SPNS1 – MFS domain-containing protein, Sus scrofa

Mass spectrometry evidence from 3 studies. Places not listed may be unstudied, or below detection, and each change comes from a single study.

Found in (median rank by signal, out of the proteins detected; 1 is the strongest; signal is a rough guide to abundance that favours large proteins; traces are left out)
- liver	rank 3200 of 5600 (1 study)
- lung	rank 4000 of 6100 (1 study)
- anterior pituitary cells	rank 4100 of 6400 (1 study)